**Blood plasma proteome of haptoglobin-knockout mice before and 12 days after Trypanosoma brucei brucei infection**

Mice lacking haptoglobin, the acute-phase protein that binds free haemoglobin, were infected with wild-type bloodstream-form T. b. brucei. Tail-tip plasma was sampled before infection and 12 days later, during the second parasitaemia wave, and profiled by label-free DIA mass spectrometry.

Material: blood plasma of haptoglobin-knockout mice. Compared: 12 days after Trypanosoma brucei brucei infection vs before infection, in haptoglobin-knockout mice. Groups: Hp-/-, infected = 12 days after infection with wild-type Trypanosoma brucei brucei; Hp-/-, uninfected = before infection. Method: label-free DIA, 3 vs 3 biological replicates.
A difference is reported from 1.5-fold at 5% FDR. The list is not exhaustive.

Of 889 proteins tested, 237 were higher and 169 lower in “Hp-/-, infected” than in “Hp-/-, uninfected”.

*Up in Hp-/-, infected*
Gene,Name,Factor,Replicates agreeing
Saa2,Serum amyloid A-2 protein,300×,3/3
Ighv9-1,Immunoglobulin heavy variable 9-1,140×,3/3
Ighg2c,Immunoglobulin heavy constant gamma 2C,140×,3/3
P04945,Ig kappa chain V-VI region NQ2-6.1,70×,3/3
Igkv6-32,Immunoglobulin kappa variable 6-32,63×,3/3
Ckm,Creatine kinase M-type,49×,3/3
Orm2,Alpha-1-acid glycoprotein 2,48×,3/3
Ighv1-59,Immunoglobulin heavy variable V1-59,48×,3/3
Ighv6-6,Immunoglobulin heavy variable 6-6,43×,3/3
Ighv1-50,Immunoglobulin heavy variable 1-50,42×,3/3
Igkv17-127,Immunoglobulin kappa variable 17-127,35×,3/3
P01660,Ig kappa chain V-III region PC 3741/TEPC 111,33×,3/3
Saa1,Serum amyloid A-1 protein,31×,3/3
Ighv5-15,Immunoglobulin heavy variable 5-15,31×,3/3
Ighv1-76,Immunoglobulin heavy variable 1-76,28×,3/3
Pvalb,Parvalbumin alpha,27×,3/3
Igkv13-84,Immunoglobulin kappa chain variable 13-84,25×,3/3
Ighv2-9-1,Immunoglobulin heavy variable 2-9-1,25×,3/3
Igkv4-72,Immunoglobulin kappa chain variable 4-72,24×,3/3
Ighv1-82,Immunoglobulin heavy variable 1-82,22×,2/2
P01665,Ig kappa chain V-III region PC 7043,22×,3/3
P06330,Ig heavy chain V region AC38 205.12,22×,3/3
Ighv9-4,Immunoglobulin heavy variable 9-4,22×,3/3
Igkv6-25,Immunoglobulin kappa chain variable 6-25,21×,3/3
Ctrl,Chymopasin,21×,3/3
Igkv16-104,Immunoglobulin kappa variable 16-104,20×,3/3
Ighv14-1,Immunoglobulin heavy variable 14-1,19×,3/3
Igkv6-13,Immunoglobulin kappa variable 6-13,19×,3/3
Ighv1-43,Immunoglobulin heavy variable V1-43,19×,3/3
Ctrb1,Chymotrypsinogen B,18×,3/3
Ighg3,Ig gamma-3 chain C region,18×,3/3
Igkv9-124,Immunoglobulin kappa chain variable 9-124,18×,3/3
Ighv5-9-1,Immunoglobulin heavy variable 5-9-1,18×,3/3
Igkv4-57,Immunoglobulin kappa variable 4-57,17×,3/3
Ighv1-77,Immunoglobulin heavy variable 1-77,16×,3/3
Igkv12-46,Immunoglobulin kappa variable 12-46,16×,3/3
Igkv4-58,Immunoglobulin kappa variable 4-58,16×,3/3
Ighv1-81,Immunoglobulin heavy variable 1-81,16×,3/3
Igkv4-68,Immunoglobulin kappa variable 4-68,15×,3/3
P01629,Ig kappa chain V-II region 2S1.3,15×,3/3
Ighv1-55,Immunoglobulin heavy variable 1-55,15×,3/3
Igkv9-120,Immunoglobulin kappa chain variable 9-120,15×,3/3
P01671,Ig kappa chain V-III region PC 7175,15×,3/3
Igkv12-41,Immunoglobulin kappa chain variable 12-41,15×,3/3
Ighv5-12,Immunoglobulin heavy variable 5-12,13×,3/3
P03976,Ig kappa chain V-II region 17S29.1,13×,3/3
Il18bp,Interleukin-18-binding protein,13×,3/3
P01647,Ig kappa chain V-V region HP 124E1,13×,3/3
P01663,Ig kappa chain V-III region PC 4050,13×,3/3
Ighv5-4,Immunoglobulin heavy variable 5-4,13×,3/3
Ctss,Cathepsin S,12×,3/3
Ighv14-2,Immunoglobulin heavy variable 14-2,12×,3/3
Igkv12-44,Immunoglobulin kappa variable 12-44,12×,3/3
Igkv6-20,Immunoglobulin kappa variable 6-20,12×,3/3
Ighv1-4,Immunoglobulin heavy variable 1-4,12×,3/3
Igkc,Immunoglobulin kappa constant,12×,3/3
P18525,Ig heavy chain V region 5-84,12×,3/3
Igkv14-111,Ig kappa chain V-V region L6,12×,3/3
Igkv8-28,Immunoglobulin kappa variable 8-28,11×,3/3
Ighv3-1,Immunoglobulin heavy variable 3-1,11×,3/3
Igkv6-15,Immunoglobulin kappa variable 6-15,11×,3/3
Ighv1-39,Immunoglobulin heavy variable 1-39,11×,3/3
Ighv1-54,Immunoglobulin heavy variable V1-54,11×,3/3
P01630,Ig kappa chain V-II region 7S34.1,11×,3/3
Ighv1-5,Immunoglobulin heavy variable V1-5,9.9×,3/3
Ighm,Immunoglobulin heavy constant mu,9.8×,3/3
Ighv1-47,Immunoglobulin heavy variable 1-47,9.7×,3/3
Ighv1-9,Immunoglobulin heavy variable V1-9,9.6×,3/3
Ighv6-3,Immunoglobulin heavy variable 6-3,9.5×,3/3
P01656,Ig kappa chain V-III region MOPC 70,9.4×,3/3
Igkv8-30,Immunoglobulin kappa chain variable 8-30,9.2×,3/3
Igkv4-63,Immunoglobulin kappa variable 4-63,9.1×,3/3
Igkv1-135,Immunoglobulin kappa variable 1-135,8.9×,3/3
Ighv8-8,Immunoglobulin heavy variable 8-8,8.8×,3/3
Igkv3-7,Immunoglobulin kappa variable 3-7,8.6×,3/3
P18528,Ig heavy chain V region 6.96,8.5×,3/3
Igkv8-19,Immunoglobulin kappa variable 8-19,8.4×,3/3
Cd5l,CD5 antigen-like,8.4×,3/3
Igkv10-94,Immunoglobulin kappa variable 10-94,8.4×,3/3
Bhmt,Betaine--homocysteine S-methyltransferase 1,8.1×,3/3
Igkv6-14,Immunoglobulin kappa variable 6-14,8.1×,3/3
Ighv5-16,Immunoglobulin heavy variable 5-16,7.9×,3/3
Cela2a,Chymotrypsin-like elastase family member 2A,7.8×,3/3
Ighv1-31,Immunoglobulin heavy variable 1-31,7×,3/3
Igkv5-39,Immunoglobulin kappa variable 5-39,6.9×,3/3
Jchain,Immunoglobulin J chain,6.7×,3/3
Psmb9,Proteasome subunit beta type-9,6.5×,3/3
Igkv3-2,Immunoglobulin kappa variable 3-2,6.5×,3/3
Igkv5-48,Immunoglobulin kappa variable 5-48,6.1×,3/3
Igkv1-122,Immunoglobulin kappa chain variable 1-122,6.1×,3/3
P01804,Ig heavy chain V-III region HPC76,6×,3/3
Igkv4-53,Immunoglobulin kappa variable 4-53,6×,3/3
Ighv8-5,Immunoglobulin heavy variable V8-5,5.9×,3/3
Igkv4-70,Immunoglobulin kappa chain variable 4-70,5.8×,3/3
Igkv6-23,Immunoglobulin kappa variable 6-23,5.7×,3/3
Apcs,Serum amyloid P-component,5.5×,3/3
Ighv2-5,Immunoglobulin heavy variable 2-5,5.5×,3/3
Iglc1,Ig lambda-1 chain C region,5.4×,3/3
Cyrib,CYFIP-related Rac1 interactor B,5.4×,2/2
Ezr,Ezrin,5.2×,3/3
Ighv1-62-2,Immunoglobulin heavy variable 1-62-2,5.2×,3/3
Ca3,Carbonic anhydrase 3,4.9×,3/3
Ighv10-1,Immunoglobulin heavy variable 10-1,4.8×,3/3
Prg4,Proteoglycan 4,4.7×,3/3
Mpo,Myeloperoxidase,4.7×,3/3
Ifi30,Gamma-interferon-inducible lysosomal thiol reductase,4.7×,3/3
Ighv5-17,Immunoglobulin heavy variable 5-17,4.7×,3/3
Fah,Fumarylacetoacetase,4.7×,3/3
Ighg2b,Immunoglobulin heavy constant gamma 2B,4.6×,3/3
Ighv1-15,Immunoglobulin heavy variable 1-15,4.6×,3/3
Asl,Argininosuccinate lyase,4.5×,3/3
H2-Q4,"Histocompatibility 2, Q region locus 4",4.3×,3/3
Chil3,Chitinase-like protein 3,4.3×,3/3
Pgm1,Phosphoglucomutase-1,4.3×,3/3
Psmb10,Proteasome subunit beta type-10,4.3×,3/3
Ccl8,C-C motif chemokine 8,4.1×,3/3
Ang,Angiogenin,4.1×,3/3
Cela1,Chymotrypsin-like elastase family member 1,4×,3/3
Hspb1,Heat shock protein beta-1,4×,2/2
Fgl2,Fibroleukin,4×,3/3
Amy2a5,Pancreatic alpha-amylase 2a5,4×,3/3
Cd14,Monocyte differentiation antigen CD14,4×,3/3
Icam1,Intercellular adhesion molecule 1,4×,3/3
Vcam1,Vascular cell adhesion protein 1,3.9×,3/3
Pla2g7,Platelet-activating factor acetylhydrolase,3.8×,3/3
Lpl,Lipoprotein lipase,3.8×,3/3
Ighv5-9,Immunoglobulin heavy variable 5-9,3.6×,3/3
Il2rg,Cytokine receptor common subunit gamma,3.6×,3/3
Ltf,Lactotransferrin,3.5×,3/3
Iglv1,Ig lambda-1 chain V region,3.4×,3/3
Got1,"Aspartate aminotransferase, cytoplasmic",3.3×,3/3
Lcp1,Plastin-2,3.1×,3/3
Psmb8,Proteasome subunit beta type-8,3.1×,3/3
Psme1,Proteasome activator complex subunit 1,3×,3/3
Mertk,Tyrosine-protein kinase Mer,3×,3/3
Fgl1,Fibrinogen-like protein 1,3×,3/3
Csf1r,Macrophage colony-stimulating factor 1 receptor,2.9×,3/3
Mmp9,Matrix metalloproteinase-9,2.8×,3/3
Lbp,Lipopolysaccharide-binding protein,2.8×,3/3
Sirpa,Tyrosine-protein phosphatase non-receptor type substrate 1,2.7×,3/3
Ldhb,L-lactate dehydrogenase B chain,2.7×,3/3
Ctsz,Cathepsin Z,2.7×,3/3
Mdh1,"Malate dehydrogenase, cytoplasmic",2.7×,3/3
Adh1,Alcohol dehydrogenase 1,2.7×,3/3
Prdx5,"Peroxiredoxin-5, mitochondrial",2.6×,3/3
Xdh,Xanthine dehydrogenase/oxidase,2.6×,3/3
Isoc1,Isochorismatase domain-containing protein 1,2.6×,3/3
Axl,Tyrosine-protein kinase receptor UFO,2.6×,3/3
Tb11.v5.0543,"Heat shock protein 83, putative",2.5×,3/3
Lgals1,Galectin-1,2.5×,3/3
Ptbp1,Polypyrimidine tract-binding protein 1,2.4×,2/2
Eef1g,Elongation factor 1-gamma,2.4×,3/3
Cd84,SLAM family member 5,2.4×,3/3
Psap,Prosaposin,2.3×,3/3
Ppp1r7,Protein phosphatase 1 regulatory subunit 7,2.3×,2/2
Hsp90aa1,Heat shock protein HSP 90-alpha,2.2×,3/3
Cotl1,Coactosin-like protein,2.2×,3/3
Pgam2,Phosphoglycerate mutase 2,2.2×,3/3
Hsp90ab1,Heat shock protein HSP 90-beta,2.2×,3/3
Pla1a,Phospholipase A1 member A,2.1×,3/3
Rnh1,Ribonuclease inhibitor,2.1×,3/3
Hpx,Hemopexin,2.1×,3/3
Lgals3bp,Galectin-3-binding protein,2.1×,3/3
Tb11.v5.1059,"40S ribosomal protein S4, putative",2.1×,3/3
Rnpep,Aminopeptidase B,2×,3/3
Coro1a,Coronin-1A,2×,3/3
Capzb,F-actin-capping protein subunit beta,2×,3/3
Lrg1,Leucine-rich HEV glycoprotein,2×,3/3
Hsp90b1,Endoplasmin,2×,3/3
Eno1,Alpha-enolase,2×,3/3
Ctsd,Cathepsin D,2×,3/3
Apof,Apolipoprotein F,2×,3/3
Taldo1,Transaldolase,2×,3/3
Aldob,Fructose-bisphosphate aldolase B,2×,3/3
Grn,Progranulin,1.9×,3/3
Itih3,Inter-alpha-trypsin inhibitor heavy chain H3,1.9×,3/3
Arhgdib,Rho GDP-dissociation inhibitor 2,1.9×,3/3
Serpina3n,Serine protease inhibitor A3N,1.9×,3/3
Actc1,"Actin, alpha cardiac muscle 1",1.9×,3/3
Itgam,Integrin alpha-M,1.9×,3/3
Erap1,Endoplasmic reticulum aminopeptidase 1,1.9×,3/3
Ighv7-3,Immunoglobulin heavy variable 7-3,1.9×,3/3
Nid1,Nidogen-1,1.8×,3/3
Ngp,Neutrophilic granule protein,1.8×,3/3
Cndp2,Cytosolic non-specific dipeptidase,1.8×,3/3
Gpi,Glucose-6-phosphate isomerase,1.8×,3/3
Actb/Actg1,"Actin, cytoplasmic 1",1.8×,3/3
Ywhag,14-3-3 protein gamma,1.8×,3/3
Aldoa,Fructose-bisphosphate aldolase A,1.8×,3/3
Ywhae,14-3-3 protein epsilon,1.7×,3/3
Actr3,Actin-related protein 3,1.6×,3/3
Lap3,Cytosol aminopeptidase,1.6×,3/3
Pfn1,Profilin-1,1.6×,3/3
Itgb2,Integrin beta-2,1.6×,3/3
Scgb1a1,Uteroglobin,1.6×,3/3
P4hb,Protein disulfide-isomerase,1.6×,3/3
Hspa5,Endoplasmic reticulum chaperone BiP,1.6×,3/3
Hspa8,Heat shock cognate 71 kDa protein,1.6×,3/3
Ctse,Cathepsin E,1.5×,3/3
Ahcy,Adenosylhomocysteinase,1.5×,3/3
Ctsb,Cathepsin B,1.5×,3/3

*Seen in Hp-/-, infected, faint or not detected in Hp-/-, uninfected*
Symbol,Description,Replicates detected
Ighv1-42,Immunoglobulin heavy variable V1-42,3/3
Fabp3,"Fatty acid-binding protein, heart",3/3
Cpb1,Carboxypeptidase B,3/3
Ighv1-20,Immunoglobulin heavy variable V1-20,3/3
Ak1,Adenylate kinase isoenzyme 1,3/3
Ighv1-49,Immunoglobulin heavy variable 1-49,3/3
Ctsc,Dipeptidyl peptidase 1,3/3
Mb,Myoglobin,3/3
Ccl9,C-C motif chemokine 9,3/3
Napsa,Napsin-A,3/3
Igkv5-37,Immunoglobulin kappa variable 5-37,3/3
Gbp2,Guanylate-binding protein 2,3/3
Pnliprp1,Inactive pancreatic lipase-related protein 1,3/3
Ighv1-19,Immunoglobulin heavy variable V1-19,3/3
Ighv3-8,Immunoglobulin heavy variable V3-8,3/3
P01756,Ig heavy chain V region MOPC 104E,3/3
Prss3b,trypsin,3/3
Tb11.v5.0129,"variant surface protein (VSG), putative",3/3
Elane,Neutrophil elastase,3/3
Stat1,Signal transducer and activator of transcription 1,3/3
Iigp1,Interferon-inducible GTPase 1,3/3
Tb927.10.14140,pyruvate kinase 1,3/3
H2-Ab1,"H-2 class II histocompatibility antigen, A-D beta chain",3/3
Tb11.v5.1035,"heat shock protein 70 (hsp70), putative",3/3
Tb927.11.880,cyclophilin a,3/3
Tb927.9.13785,kinetoplastid membrane protein 11-5,3/3
Igkv8-34,Immunoglobulin kappa variable 8-34,3/3
Ptx3,Pentraxin-related protein PTX3,3/3
Tb927.9.6210,arginine kinase,3/3
Tb11.v5.0650,"enolase, putative",3/3
Ighv1-63,Immunoglobulin heavy variable V1-63,3/3
Tb927.6.4140,"paraflagellar rod component, putative",3/3
Fcgr1,High affinity immunoglobulin gamma Fc receptor I,3/3
Hgd,"Homogentisate 1,2-dioxygenase",3/3
Ctsg,Cathepsin G,3/3
Prtn3,Myeloblastin,3/3

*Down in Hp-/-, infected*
Gene name,Protein,Factor,Replicates agreeing
Col1a1,Collagen alpha-1(I) chain,16×,3/3
Igfbp5,Insulin-like growth factor-binding protein 5,15×,2/2
Col1a2,Collagen alpha-2(I) chain,13×,3/3
Col11a2,Collagen alpha-2(XI) chain,7.6×,3/3
Col3a1,Collagen alpha-1(III) chain,6.5×,3/3
F11,Coagulation factor XI,5.8×,3/3
S100a4,Protein S100-A4,5.5×,3/3
Cst6,Cystatin E/M,5.4×,3/3
Mup3,Major urinary protein 3,5.2×,3/3
Apoc2,Apolipoprotein C-II,4.9×,3/3
Mstn,Growth/differentiation factor 8,4.6×,3/3
Mup20,Major urinary protein 20,4.5×,3/3
Comp,Cartilage oligomeric matrix protein,4.3×,3/3
Igf1,Insulin-like growth factor 1,4.3×,3/3
Adh5,Alcohol dehydrogenase class-3,4.3×,2/2
Thbs4,Thrombospondin-4,4.3×,3/3
Cd109,CD109 antigen,4.2×,2/2
F13a1,Coagulation factor XIII A chain,4.2×,3/3
Col12a1,Collagen alpha-1(XII) chain,4.1×,3/3
Fap,Prolyl endopeptidase FAP,4×,3/3
Igfals,Insulin-like growth factor-binding protein complex acid labile subunit,3.9×,3/3
Epb41,Protein 4.1,3.9×,3/3
Dhrs11,Dehydrogenase/reductase SDR family member 11,3.8×,3/3
Postn,Periostin,3.8×,3/3
Lifr,Leukemia inhibitory factor receptor,3.8×,3/3
Col6a1,Collagen alpha-1(VI) chain,3.7×,2/2
Ppic,Peptidyl-prolyl cis-trans isomerase C,3.7×,3/3
Clec11a,C-type lectin domain family 11 member A,3.5×,3/3
Reln,Reelin,3.5×,2/2
Apeh,Acylamino-acid-releasing enzyme,3.5×,3/3
Loxl1,Lysyl oxidase homolog 1,3.5×,3/3
Antxr2,Anthrax toxin receptor 2,3.5×,2/2
Lipc,Hepatic triacylglycerol lipase,3.4×,3/3
Vnn1,Pantetheinase,3.4×,3/3
Pls3,Plastin-3,3.4×,3/3
Islr,Immunoglobulin superfamily containing leucine-rich repeat protein,3.4×,3/3
Pcolce,Procollagen C-endopeptidase enhancer 1,3.4×,3/3
Igfbp3,Insulin-like growth factor-binding protein 3,3.3×,3/3
Timp2,Metalloproteinase inhibitor 2,3.3×,3/3
Psmb5,Proteasome subunit beta type-5,3.3×,3/3
Ca1,Carbonic anhydrase 1,3.1×,3/3
F13b,Coagulation factor XIII B chain,3×,3/3
Reg3g,Regenerating islet-derived protein 3-gamma,3×,3/3
Apoc3,Apolipoprotein C-III,3×,3/3
Nrp1,Neuropilin-1,3×,3/3
Hagh,"Hydroxyacylglutathione hydrolase, mitochondrial",2.9×,2/2
Hspg2,Basement membrane-specific heparan sulfate proteoglycan core protein,2.9×,2/2
Serpina3k,Serine protease inhibitor A3K,2.9×,3/3
Vasn,Vasorin,2.9×,3/3
Clec3b,Tetranectin,2.9×,3/3
Ces2e,Pyrethroid hydrolase Ces2e,2.9×,3/3
Ncam1,Neural cell adhesion molecule 1,2.9×,3/3
A2m,Alpha-2-macroglobulin-P,2.9×,3/3
Glycam1,Glycosylation-dependent cell adhesion molecule 1,2.8×,3/3
Pgm2,Phosphopentomutase,2.8×,3/3
Bpgm,Bisphosphoglycerate mutase,2.8×,3/3
Hba,Hemoglobin subunit alpha,2.8×,3/3
Neo1,Neogenin,2.7×,2/2
Serpina1e,Alpha-1-antitrypsin 1-5,2.7×,3/3
Pdgfra,Platelet-derived growth factor receptor alpha,2.7×,3/3
C7,Complement component C7,2.7×,3/3
Mup10,Major urinary protein 10,2.7×,3/3
Mmp2,72 kDa type IV collagenase,2.7×,3/3
Cd93,Complement component C1q receptor,2.7×,3/3
Col6a3,"Collagen, type VI, alpha 3",2.6×,3/3
Psmb6,Proteasome subunit beta type-6,2.6×,3/3
Ptgds,Prostaglandin-H2 D-isomerase,2.6×,3/3
Prdx2,Peroxiredoxin-2,2.5×,3/3
Albfm1,Albumin superfamily member 1,2.4×,3/3
Lum,Lumican,2.4×,3/3
Mgam,Maltase-glucoamylase,2.4×,3/3
Aspn,Asporin,2.4×,3/3
Krt19,"Keratin, type I cytoskeletal 19",2.3×,3/3
Igf2r,Cation-independent mannose-6-phosphate receptor,2.3×,3/3
Extl2,Exostosin-like 2,2.3×,3/3
Hbq1b,Globin d1,2.3×,2/2
Hbb-bs,Beta-globin,2.3×,3/3
Igfbp2,Insulin-like growth factor-binding protein 2,2.3×,3/3
Cd248,Endosialin,2.3×,3/3
Cfhr4,Complement factor H-related 4,2.2×,3/3
Cat,Catalase,2.2×,3/3
Rbp4,Retinol-binding protein 4,2.2×,3/3
Angptl3,Angiopoietin-related protein 3,2.2×,3/3
Ghr,Growth hormone receptor,2.2×,3/3
Ptprg,Receptor-type tyrosine-protein phosphatase gamma,2.2×,3/3
Il1rap,Interleukin-1 receptor accessory protein,2.2×,3/3
Blvrb,Flavin reductase (NADPH),2.2×,3/3
Afm,Afamin,2.1×,3/3
Pcdh12,Protocadherin-12,2.1×,3/3
Fcn1,Ficolin-1,2.1×,3/3
Cpn1,Carboxypeptidase N catalytic chain,2.1×,3/3
Ttr,Transthyretin,2.1×,3/3
Alb,Albumin,2.1×,3/3
Gsn,Gelsolin,2.1×,3/3
Apoc4,Apolipoprotein C-IV,2.1×,3/3
Mug1,Murinoglobulin-1,2.1×,3/3
Klkb1,Plasma kallikrein,2.1×,3/3
Tnc,Tenascin,2.1×,3/3
C8a,Complement component C8 alpha chain,2.1×,3/3
F12,Coagulation factor XII,2×,3/3
Adipoq,Adiponectin,2×,3/3
Pm20d1,N-fatty-acyl-amino acid synthase/hydrolase PM20D1,2×,3/3
Chit1,Chitotriosidase-1,2×,3/3
Cand1,Cullin-associated NEDD8-dissociated protein 1,2×,3/3
C8g,Complement component C8 gamma chain,2×,3/3
Ace,Angiotensin-converting enzyme,2×,3/3
Ces2c,Acylcarnitine hydrolase,2×,3/3
Cyb5a,Cytochrome b5,2×,3/3
Cpn2,Carboxypeptidase N subunit 2,2×,3/3
Apoc1,Apolipoprotein C-I,2×,3/3
Proz,Vitamin K-dependent protein Z,2×,3/3
C8b,Complement component C8 beta chain,2×,3/3
Ca2,Carbonic anhydrase 2,1.9×,3/3
Serpina1b,Alpha-1-antitrypsin 1-2,1.9×,3/3
Masp1,Mannan-binding lectin serine protease 1,1.9×,3/3
Cfd,Complement factor D,1.9×,3/3
Ces1c,Carboxylesterase 1C,1.9×,3/3
Pi16,Peptidase inhibitor 16,1.9×,3/3
Masp2,Mannan-binding lectin serine protease 2,1.9×,3/3
Apoa2,Apolipoprotein A-II,1.9×,3/3
Serpina1d,Alpha-1-antitrypsin 1-4,1.9×,3/3
Tnxb,Tenascin XB,1.9×,2/2
Psmb7,Proteasome subunit beta type-7,1.9×,3/3
Mcam,Cell surface glycoprotein MUC18,1.9×,3/3
Man2b1,Lysosomal alpha-mannosidase,1.9×,3/3
Ext2,Exostosin-2,1.9×,3/3
Adk,Adenosine kinase,1.8×,3/3
Dstn,Destrin,1.8×,3/3
Proc,Vitamin K-dependent protein C,1.8×,3/3
Egfr,Epidermal growth factor receptor,1.8×,3/3
Fbln1,Fibulin-1,1.8×,3/3
Apoa1,Apolipoprotein A-I,1.8×,3/3
Mbl1,Mannose-binding protein A,1.8×,3/3
Serpina1a,Alpha-1-antitrypsin 1-1,1.8×,3/3
Tcn2,Transcobalamin-2,1.8×,3/3
Gpx1,Glutathione peroxidase 1,1.8×,3/3
Selenop,Selenoprotein P,1.8×,3/3
C3,Complement C3,1.8×,3/3
Fbln5,Fibulin-5,1.8×,3/3
Apom,Apolipoprotein M,1.7×,3/3
Pecam1,Platelet endothelial cell adhesion molecule,1.7×,3/3
Plxdc2,Plexin domain-containing protein 2,1.7×,3/3
Mbl2,Mannose-binding protein C,1.7×,3/3
Ecm1,Extracellular matrix protein 1,1.7×,3/3
Cfhr2,Complement factor H-related 2,1.7×,3/3
Colec10,Collectin-10,1.7×,3/3
Serpina3c,Serine protease inhibitor A3C,1.7×,3/3
Umod,Uromodulin,1.7×,3/3
Pcyox1,Prenylcysteine oxidase 1,1.7×,3/3
Gpld1,Phosphatidylinositol-glycan-specific phospholipase D,1.7×,3/3
Apoe,Apolipoprotein E,1.7×,3/3
Serpina3m,Serine protease inhibitor A3M,1.6×,3/3
Serpinf1,Pigment epithelium-derived factor,1.6×,3/3
Efemp1,EGF-containing fibulin-like extracellular matrix protein 1,1.6×,3/3
Vtn,Vitronectin,1.6×,3/3
Sod1,Superoxide dismutase [Cu-Zn],1.6×,3/3
Slc3a2,Amino acid transporter heavy chain SLC3A2,1.6×,3/3
Cfhr1,Complement factor H-related 1,1.6×,3/3
Ces3a,Carboxylesterase 3A,1.6×,3/3
Pzp,Pregnancy zone protein,1.6×,3/3
F10,Coagulation factor X,1.6×,3/3
Itih2,Inter-alpha-trypsin inhibitor heavy chain H2,1.6×,3/3
Tfpi,Tissue factor pathway inhibitor,1.6×,3/3
Apob,Apolipoprotein B-100,1.5×,3/3
Pon1,Serum paraoxonase/arylesterase 1,1.5×,3/3
Spp2,Secreted phosphoprotein 24,1.5×,3/3
Inhca,Inhibitor of carbonic anhydrase,1.5×,3/3
H2-Q10,"H-2 class I histocompatibility antigen, Q10 alpha chain",1.5×,3/3
Ahsg,Alpha-2-HS-glycoprotein,1.5×,3/3

Many immunoglobulin variable regions and IgG2c rise steeply, alongside serum amyloid A and alpha-1-acid glycoprotein 2. Muscle proteins such as creatine kinase M, myoglobin, heart fatty acid-binding protein and parvalbumin also increase.